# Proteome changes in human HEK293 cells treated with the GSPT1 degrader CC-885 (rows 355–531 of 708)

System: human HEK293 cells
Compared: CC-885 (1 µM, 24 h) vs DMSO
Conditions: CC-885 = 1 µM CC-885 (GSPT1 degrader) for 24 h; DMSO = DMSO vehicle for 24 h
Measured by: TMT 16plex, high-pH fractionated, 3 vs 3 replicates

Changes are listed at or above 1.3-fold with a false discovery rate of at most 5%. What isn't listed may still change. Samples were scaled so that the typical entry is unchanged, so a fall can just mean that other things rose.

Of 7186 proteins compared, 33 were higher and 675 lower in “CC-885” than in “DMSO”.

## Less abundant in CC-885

| gene name | accession | name | fold change | replicates agreeing |
| --- | --- | --- | --- | --- |
| MAGED2 | Q9UNF1 | Melanoma-associated antigen D2 | 1.6× | 3/3 |
| KDM3A | Q9Y4C1 | Lysine-specific demethylase 3A | 1.6× | 3/3 |
| FAM3C | Q92520 | Protein FAM3C | 1.6× | 3/3 |
| NRGN | Q92686 | Neurogranin | 1.6× | 3/3 |
| ARL5B | Q96KC2 | ADP-ribosylation factor-like protein 5B | 1.6× | 3/3 |
| PPP2R1B | P30154 | Serine/threonine-protein phosphatase 2A 65 kDa regulatory subunit A beta isoform | 1.6× | 3/3 |
| SPAG5 | Q96R06 | Sperm-associated antigen 5 | 1.6× | 3/3 |
| KIF18A | Q8NI77 | Kinesin-like protein KIF18A | 1.6× | 3/3 |
| C5orf22 | Q49AR2 | UPF0489 protein C5orf22 | 1.6× | 3/3 |
| CPE | P16870 | Carboxypeptidase E | 1.6× | 3/3 |
| EFHD1 | Q9BUP0 | EF-hand domain-containing protein D1 | 1.6× | 3/3 |
| PANK3 | Q9H999 | Pantothenate kinase 3 | 1.6× | 3/3 |
| RRN3 | Q9NYV6 | RNA polymerase I-specific transcription initiation factor RRN3 | 1.5× | 3/3 |
| TMEM126B | Q8IUX1 | Complex I assembly factor TMEM126B, mitochondrial | 1.5× | 3/3 |
| GATA6 | Q92908 | Transcription factor GATA-6 | 1.5× | 3/3 |
| CCDC8 | Q9H0W5 | Coiled-coil domain-containing protein 8 | 1.5× | 3/3 |
| DDA1 | Q9BW61 | DET1- and DDB1-associated protein 1 | 1.5× | 3/3 |
| DNAJC12 | Q9UKB3 | DnaJ homolog subfamily C member 12 | 1.5× | 3/3 |
| NUSAP1 | Q9BXS6 | Nucleolar and spindle-associated protein 1 | 1.5× | 3/3 |
| B2M | P61769 | Beta-2-microglobulin | 1.5× | 3/3 |
| NSD2 | O96028 | Histone-lysine N-methyltransferase NSD2 | 1.5× | 3/3 |
| SCD5 | Q86SK9 | Stearoyl-CoA desaturase 5 | 1.5× | 3/3 |
| TTC8 | Q8TAM2 | Tetratricopeptide repeat protein 8 | 1.5× | 3/3 |
| CSNK1D | P48730 | Casein kinase I isoform delta | 1.5× | 3/3 |
| GSTA4 | O15217 | Glutathione S-transferase A4 | 1.5× | 3/3 |
| MGRN1 | O60291 | E3 ubiquitin-protein ligase MGRN1 | 1.5× | 3/3 |
| CDCA3 | Q99618 | Cell division cycle-associated protein 3 | 1.5× | 3/3 |
| PAM | P19021 | Peptidyl-glycine alpha-amidating monooxygenase | 1.5× | 3/3 |
| CASP2 | P42575 | Caspase-2 | 1.5× | 3/3 |
| GGNBP2 | Q9H3C7 | Gametogenetin-binding protein 2 | 1.5× | 3/3 |
| EEF2K | O00418 | Eukaryotic elongation factor 2 kinase | 1.5× | 3/3 |
| PLD3 | Q8IV08 | 5'-3' exonuclease PLD3 | 1.5× | 3/3 |
| SPPL2B | Q8TCT7 | Signal peptide peptidase-like 2B | 1.5× | 3/3 |
| KDM4A | O75164 | Lysine-specific demethylase 4A | 1.5× | 3/3 |
| BRD2 | P25440 | Bromodomain-containing protein 2 | 1.5× | 3/3 |
| IFRD1 | O00458 | Interferon-related developmental regulator 1 | 1.5× | 3/3 |
| CCNA2 | P20248 | Cyclin-A2 | 1.5× | 3/3 |
| PIK3R3 | Q92569 | Phosphatidylinositol 3-kinase regulatory subunit gamma | 1.5× | 3/3 |
| MAP9 | Q49MG5 | Microtubule-associated protein 9 | 1.5× | 3/3 |
| ATP13A3 | Q9H7F0 | Polyamine-transporting ATPase 13A3 | 1.5× | 3/3 |
| PIBF1 | Q8WXW3 | Progesterone-induced-blocking factor 1 | 1.5× | 3/3 |
| SCHIP1/IQCJ-SCHIP1 | P0DPB3 | Schwannomin-interacting protein 1 | 1.5× | 3/3 |
| SMAD5 | Q99717 | Mothers against decapentaplegic homolog 5 | 1.5× | 3/3 |
| CCDC102A | Q96A19 | Coiled-coil domain-containing protein 102A | 1.5× | 3/3 |
| TJAP1 | Q5JTD0 | Tight junction-associated protein 1 | 1.5× | 3/3 |
| C15orf40 | Q8WUR7 | UPF0235 protein C15orf40 | 1.5× | 3/3 |
| TRIM27 | P14373 | Zinc finger protein RFP | 1.5× | 3/3 |
| CIR1 | Q86X95 | Corepressor interacting with RBPJ 1 | 1.5× | 3/3 |
| LAMA4 | Q16363 | Laminin subunit alpha-4 | 1.5× | 3/3 |
| FAM204A | Q9H8W3 | Protein FAM204A | 1.5× | 3/3 |
| RLF | Q13129 | Zinc finger protein Rlf | 1.5× | 3/3 |
| TERF1 | P54274 | Telomeric repeat-binding factor 1 | 1.5× | 3/3 |
| TFAP4 | Q01664 | Transcription factor AP-4 | 1.5× | 3/3 |
| TTC38 | Q5R3I4 | Tetratricopeptide repeat protein 38 | 1.5× | 3/3 |
| PCGF1 | Q9BSM1 | Polycomb group RING finger protein 1 | 1.5× | 3/3 |
| PRR3 | P79522 | Proline-rich protein 3 | 1.5× | 3/3 |
| NOP53 | Q9NZM5 | Ribosome biogenesis protein NOP53 | 1.5× | 3/3 |
| CDK5RAP2 | Q96SN8 | CDK5 regulatory subunit-associated protein 2 | 1.5× | 3/3 |
| TELO2 | Q9Y4R8 | Telomere length regulation protein TEL2 homolog | 1.5× | 3/3 |
| OCIAD1 | Q9NX40 | OCIA domain-containing protein 1 | 1.5× | 3/3 |
| STEEP1 | Q9H5V9 | STING ER exit protein | 1.5× | 3/3 |
| FPGS | Q05932 | Folylpolyglutamate synthase, mitochondrial | 1.5× | 3/3 |
| ARV1 | Q9H2C2 | Protein ARV1 | 1.5× | 3/3 |
| ANKRD52 | Q8NB46 | Serine/threonine-protein phosphatase 6 regulatory ankyrin repeat subunit C | 1.5× | 3/3 |
| CENPU | Q71F23 | Centromere protein U | 1.5× | 3/3 |
| LAMB1 | P07942 | Laminin subunit beta-1 | 1.5× | 3/3 |
| UBE2E1 | P51965 | Ubiquitin-conjugating enzyme E2 E1 | 1.5× | 3/3 |
| ANKRD40 | Q6AI12 | Ankyrin repeat domain-containing protein 40 | 1.5× | 3/3 |
| AMZ2 | Q86W34 | Archaemetzincin-2 | 1.5× | 3/3 |
| CPTP | Q5TA50 | Ceramide-1-phosphate transfer protein | 1.5× | 3/3 |
| SKA1 | Q96BD8 | SKA complex subunit 1 | 1.5× | 3/3 |
| SOX4/SOX12 | Q06945 | Transcription factor SOX-4 | 1.5× | 3/3 |
| VANGL1 | Q8TAA9 | Vang-like protein 1 | 1.5× | 3/3 |
| KPNA2 | P52292 | Importin subunit alpha-1 | 1.5× | 3/3 |
| RRP36 | Q96EU6 | Ribosomal RNA processing protein 36 homolog | 1.5× | 3/3 |
| HTRA1 | Q92743 | Serine protease HTRA1 | 1.5× | 3/3 |
| PCSK6 | P29122 | Proprotein convertase subtilisin/kexin type 6 | 1.5× | 3/3 |
| TMEM9 | Q9P0T7 | Proton-transporting V-type ATPase complex assembly regulator TMEM9 | 1.5× | 3/3 |
| MAP7D3 | Q8IWC1 | MAP7 domain-containing protein 3 | 1.5× | 3/3 |
| CDK6 | Q00534 | Cyclin-dependent kinase 6 | 1.5× | 3/3 |
| MAD2L2 | Q9UI95 | Mitotic spindle assembly checkpoint protein MAD2B | 1.5× | 3/3 |
| WDTC1 | Q8N5D0 | WD and tetratricopeptide repeats protein 1 | 1.5× | 3/3 |
| KCT2 | Q8NC54 | Keratinocyte-associated transmembrane protein 2 | 1.5× | 3/3 |
| HOXB9 | P17482 | Homeobox protein Hox-B9 | 1.5× | 3/3 |
| FAR2 | Q96K12 | Fatty acyl-CoA reductase 2 | 1.5× | 3/3 |
| RNF167 | Q9H6Y7 | E3 ubiquitin-protein ligase RNF167 | 1.5× | 3/3 |
| ANKRD46 | Q86W74 | Ankyrin repeat domain-containing protein 46 | 1.5× | 3/3 |
| FLCN | Q8NFG4 | Folliculin | 1.5× | 3/3 |
| CD55 | P08174 | Complement decay-accelerating factor | 1.5× | 3/3 |
| CNOT8 | Q9UFF9 | CCR4-NOT transcription complex subunit 8 | 1.5× | 3/3 |
| HLTF | Q14527 | Helicase-like transcription factor | 1.5× | 3/3 |
| ATRAID | Q6UW56 | All-trans retinoic acid-induced differentiation factor | 1.5× | 3/3 |
| CENPE | Q02224 | Centromere-associated protein E | 1.5× | 3/3 |
| PDCL | Q13371 | Phosducin-like protein | 1.5× | 3/3 |
| STK17B | O94768 | Serine/threonine-protein kinase 17B | 1.5× | 3/3 |
| ATAD5 | Q96QE3 | ATPase family AAA domain-containing protein 5 | 1.5× | 3/3 |
| SGO2 | Q562F6 | Shugoshin 2 | 1.5× | 3/3 |
| COL6A1 | P12109 | Collagen alpha-1(VI) chain | 1.5× | 3/3 |
| C16orf87 | Q6PH81 | UPF0547 protein C16orf87 | 1.5× | 3/3 |
| GSE1 | Q14687 | Genetic suppressor element 1 | 1.5× | 3/3 |
| PHF8 | Q9UPP1 | Histone lysine demethylase PHF8 | 1.5× | 3/3 |
| MPG | P29372 | DNA-3-methyladenine glycosylase | 1.5× | 3/3 |
| PRC1 | O43663 | Protein regulator of cytokinesis 1 | 1.5× | 3/3 |
| SDF4 | Q9BRK5 | 45 kDa calcium-binding protein | 1.4× | 3/3 |
| TRIM37 | O94972 | E3 ubiquitin-protein ligase TRIM37 | 1.4× | 3/3 |
| COL14A1 | Q05707 | Collagen alpha-1(XIV) chain | 1.4× | 3/3 |
| PTDSS1 | P48651 | Phosphatidylserine synthase 1 | 1.4× | 3/3 |
| FDX1 | P10109 | Adrenodoxin, mitochondrial | 1.4× | 3/3 |
| ATF2/ATF7 | P15336 | Cyclic AMP-dependent transcription factor ATF-2 | 1.4× | 3/3 |
| SIMC1 | Q8NDZ2 | SUMO-interacting motif-containing protein 1 | 1.4× | 3/3 |
| CCNB1 | P14635 | G2/mitotic-specific cyclin-B1 | 1.4× | 3/3 |
| SKA2 | Q8WVK7 | Spindle and kinetochore-associated protein 2 | 1.4× | 3/3 |
| TGFBR1 | P36897 | TGF-beta receptor type-1 | 1.4× | 3/3 |
| GPRASP2 | Q96D09 | G-protein coupled receptor-associated sorting protein 2 | 1.4× | 3/3 |
| OCIAD2 | Q56VL3 | OCIA domain-containing protein 2 | 1.4× | 3/3 |
| MICA | Q29983 | MHC class I polypeptide-related sequence A | 1.4× | 3/3 |
| BIRC5 | O15392 | Baculoviral IAP repeat-containing protein 5 | 1.4× | 3/3 |
| PLEKHG1 | Q9ULL1 | Pleckstrin homology domain-containing family G member 1 | 1.4× | 3/3 |
| CD151 | P48509 | CD151 antigen | 1.4× | 3/3 |
| PTGFRN | Q9P2B2 | Prostaglandin F2 receptor negative regulator | 1.4× | 3/3 |
| RNF5 | Q99942 | E3 ubiquitin-protein ligase RNF5 | 1.4× | 3/3 |
| TSEN34 | Q9BSV6 | tRNA-splicing endonuclease subunit Sen34 | 1.4× | 3/3 |
| KDM3B | Q7LBC6 | Lysine-specific demethylase 3B | 1.4× | 3/3 |
| LTV1 | Q96GA3 | Protein LTV1 homolog | 1.4× | 3/3 |
| NTN1 | O95631 | Netrin-1 | 1.4× | 3/3 |
| USP1 | O94782 | Ubiquitin carboxyl-terminal hydrolase 1 | 1.4× | 3/3 |
| MMP15 | P51511 | Matrix metalloproteinase-15 | 1.4× | 3/3 |
| YAE1 | Q9NRH1 | Protein YAE1 homolog | 1.4× | 3/3 |
| ZMYND11 | Q15326 | Zinc finger MYND domain-containing protein 11 | 1.4× | 3/3 |
| BTBD2 | Q9BX70 | BTB/POZ domain-containing protein 2 | 1.4× | 3/3 |
| PIN4 | Q9Y237 | Peptidyl-prolyl cis-trans isomerase NIMA-interacting 4 | 1.4× | 3/3 |
| ARMCX3 | Q9UH62 | Armadillo repeat-containing X-linked protein 3 | 1.4× | 3/3 |
| CDC25C | P30307 | M-phase inducer phosphatase 3 | 1.4× | 3/3 |
| KANK2 | Q63ZY3 | KN motif and ankyrin repeat domain-containing protein 2 | 1.4× | 3/3 |
| FDFT1 | P37268 | Squalene synthase | 1.4× | 3/3 |
| ZNF780A | O75290 | Zinc finger protein 780A | 1.4× | 3/3 |
| PPIL2 | Q13356 | RING-type E3 ubiquitin-protein ligase PPIL2 | 1.4× | 3/3 |
| ESCO2 | Q56NI9 | N-acetyltransferase ESCO2 | 1.4× | 3/3 |
| SMYD3 | Q9H7B4 | Histone-lysine N-methyltransferase SMYD3 | 1.4× | 3/3 |
| STON1 | Q9Y6Q2 | Stonin-1 | 1.4× | 3/3 |
| DSN1 | Q9H410 | Kinetochore-associated protein DSN1 homolog | 1.4× | 3/3 |
| MAN1A1 | P33908 | Mannosyl-oligosaccharide 1,2-alpha-mannosidase IA | 1.4× | 3/3 |
| YIPF3 | Q9GZM5 | Protein YIPF3 | 1.4× | 3/3 |
| FARP2 | O94887 | FERM, ARHGEF and pleckstrin domain-containing protein 2 | 1.4× | 3/3 |
| SPDL1 | Q96EA4 | Protein Spindly | 1.4× | 3/3 |
| E2F4 | Q16254 | Transcription factor E2F4 | 1.4× | 3/3 |
| SESN2 | P58004 | Sestrin-2 | 1.4× | 3/3 |
| NYNRIN | Q9P2P1 | Protein NYNRIN | 1.4× | 3/3 |
| SUPT7L | O94864 | STAGA complex 65 subunit gamma | 1.4× | 3/3 |
| TRIM5 | Q9C035 | Tripartite motif-containing protein 5 | 1.4× | 3/3 |
| OFD1 | O75665 | Centriole and centriolar satellite protein OFD1 | 1.4× | 3/3 |
| NACC1 | Q96RE7 | Nucleus accumbens-associated protein 1 | 1.4× | 3/3 |
| CLN3 | Q13286 | Battenin | 1.4× | 3/3 |
| POU3F2 | P20265 | POU domain, class 3, transcription factor 2 | 1.4× | 3/3 |
| POLR2D | O15514 | DNA-directed RNA polymerase II subunit RPB4 | 1.4× | 3/3 |
| MED12 | Q93074 | Mediator of RNA polymerase II transcription subunit 12 | 1.4× | 3/3 |
| IMPA2/MOS | O14732 | Inositol monophosphatase 2 | 1.4× | 3/3 |
| RPUSD4 | Q96CM3 | Pseudouridylate synthase RPUSD4, mitochondrial | 1.4× | 3/3 |
| RFLNB | Q8N5W9 | Refilin-B | 1.4× | 3/3 |
| CYP51A1 | Q16850 | Lanosterol 14-alpha demethylase | 1.4× | 3/3 |
| CHST14 | Q8NCH0 | Carbohydrate sulfotransferase 14 | 1.4× | 3/3 |
| FAM234A | Q9H0X4 | Protein FAM234A | 1.4× | 3/3 |
| CHD8 | Q9HCK8 | Chromodomain-helicase-DNA-binding protein 8 | 1.4× | 3/3 |
| HDAC2 | Q92769 | Histone deacetylase 2 | 1.4× | 3/3 |
| HOXD11 | P31277 | Homeobox protein Hox-D11 | 1.4× | 3/3 |
| SELENOK | Q9Y6D0 | Selenoprotein K | 1.4× | 3/3 |
| TRAPPC2/TRAPPC2B | P0DI81 | Trafficking protein particle complex subunit 2 | 1.4× | 3/3 |
| ESS2 | Q96DF8 | Splicing factor ESS-2 homolog | 1.4× | 3/3 |
| MSMO1 | Q15800 | Methylsterol monooxygenase 1 | 1.4× | 3/3 |
| SENP2 | Q9HC62 | Sentrin-specific protease 2 | 1.4× | 3/3 |
| BCKDK | O14874 | Branched-chain alpha-ketoacid dehydrogenase kinase | 1.4× | 3/3 |
| CDCA8 | Q53HL2 | Borealin | 1.4× | 3/3 |
| PRCP | P42785 | Lysosomal Pro-X carboxypeptidase | 1.4× | 3/3 |
| DDX11 | Q96FC9 | ATP-dependent DNA helicase DDX11 | 1.4× | 3/3 |
| GLRX2 | Q9NS18 | Glutaredoxin-2, mitochondrial | 1.4× | 3/3 |
| JMJD4 | Q9H9V9 | 2-oxoglutarate and iron-dependent oxygenase JMJD4 | 1.4× | 3/3 |
| RNF181 | Q9P0P0 | E3 ubiquitin-protein ligase RNF181 | 1.4× | 3/3 |